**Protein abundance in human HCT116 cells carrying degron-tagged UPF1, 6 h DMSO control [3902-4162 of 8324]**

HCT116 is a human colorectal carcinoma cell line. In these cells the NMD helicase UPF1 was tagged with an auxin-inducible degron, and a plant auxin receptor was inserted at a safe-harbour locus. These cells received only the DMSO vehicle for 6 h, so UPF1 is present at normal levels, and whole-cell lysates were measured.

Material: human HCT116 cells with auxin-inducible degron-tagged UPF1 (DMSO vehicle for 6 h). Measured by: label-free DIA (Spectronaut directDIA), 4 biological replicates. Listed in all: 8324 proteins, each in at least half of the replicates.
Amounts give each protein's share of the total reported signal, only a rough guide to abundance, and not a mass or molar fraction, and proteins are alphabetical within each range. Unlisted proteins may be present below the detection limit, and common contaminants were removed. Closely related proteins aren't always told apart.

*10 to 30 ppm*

• AAK1
• ABCB7
• ABHD16A
• AKAP1
• ALDH16A1
• ALG10
• ALG6
• ALKBH5
• ALKBH6
• ANK3
• ARHGAP17
• ARHGEF10
• ASCC3
• ASMTL
• ATAD2B
• ATE1
• ATG5
• ATG9A
• BICD2
• BIN1
• BLOC1S2
• BMP2K
• BOD1L1
• BPTF
• C2orf49
• C5orf22
• CASC3
• CASP3
• CC2D1A
• CCN1
• CCNT1
• CDK13
• CDK6
• CDKN2AIP
• CENPC
• CHMP5
• CHUK
• CIBAR1
• CLASP1
• CLIP1
• COASY
• COG7
• COQ6
• COQ9
• COX11
• CPNE7
• CREBBP
• CRELD2
• CROCC
• CRYL1
• CSNK1G1
• CTSA
• DBR1
• DCAKD
• DCTN4
• DDAH1
• DDX11
• DERPC
• DNAJB14
• DOCK5
• DPP9
• DUSP11
• EAPP
• ECD
• EEA1
• ELMO3
• EPN2
• ERI3
• ESRP2
• EXD2
• EXOC2
• EXOC6B
• EXOC8
• F5H5P2
• FAM120B
• FAM76B
• FASTKD5
• FERMT1
• FLOT1
• FNBP4
• GABPA
• GGA3
• GINS4
• GLTP
• GMEB1
• GNPDA2
• GOLGA5
• GSK3B
• GTF2E2
• GTF2H5
• GULP1
• GUSB
• HABP4
• HACL1
• HAUS4
• HLA-E
• HMGN3
• HMMR
• HSPD1P1
• HSPG2
• HYPK
• IQGAP2
• IRF2BP1
• ITPK1
• KNSTRN
• LAMB1
• LAMC1
• LAMTOR3
• LCMT1
• LPCAT2
• LPCAT4
• MAEA
• MALSU1
• MAP2K4
• MAPK14
• MAPRE2
• MARK3
• MCRIP2
• MECR
• MED10
• MED4
• METTL1
• METTL8
• MICOS13
• MKLN1
• MMP15
• MOB4
• MRPL30
• MRPL51
• MRPS24
• MRPS36
• MRTFB
• MYO1E
• MYO5A
• NAA30
• NAA35
• NBR1
• NCOR2
• NEK9
• NEPRO
• NFYC
• NGRN
• NIF3L1
• NME7
• NOMO1
• NOP9
• NSMCE2
• NUMBL
• ORC5
• ORC6
• OSBP2
• PARVA
• PCCB
• PCF11
• PCYT2
• PDRG1
• PDXP
• PHAX
• PHLDB3
• PIAS2
• PIK3C2A
• PLEKHO2
• PLSCR1
• PNISR
• POLD3
• POLE2
• POLE4
• POLG
• POLR1F
• POLR3A
• POMK
• PPIL2
• PRCC
• PRKD2
• PTDSS1
• PTPRA
• PUDP
• QSER1
• QTRT2
• RAB20
• RAB3A
• RAB3GAP1
• RABEPK
• RABGGTA
• RAC3
• RAD54B
• RBM6
• RBMX2
• REXO4
• RFX1
• RIC8A
• RINT1
• RIOK2
• RPE
• RPS6KA1
• RTF1
• SAP130
• SCAMP2
• SCYL2
• SELENOK
• SELENOM
• SELENON
• SEPTIN8
• SETX
• SFXN2
• SHC1
• SIRT5
• SIX4
• SLBP
• SLC20A1
• SLC33A1
• SLC37A4
• SLC38A1
• SLFN11
• SMAD2
• SNIP1
• SOAT1
• SPC24
• SQLE
• STBD1
• STRIP1
• STXBP3
• SVIL
• SYNRG
• SYT1
• TACC2
• TAF6
• TBCE
• TBK1
• TFDP1
• THOC6
• TIAM1
• TLE3
• TMEM106B
• TMEM109
• TMEM14C
• TMEM259
• TOMM7
• TOR4A
• TPMT
• TRABD
• TRAF2
• TRHDE
• TRMT2A
• TSEN34
• TSR2
• TXNDC9
• UBE2G1
• UBL4A
• UBP1
• UBR7
• UNC119B
• VTI1B
• WASHC2C
• WASL
• WDR11
• WDR89
• WNK1
• ZMAT2
• ZNF280C
• ZNF609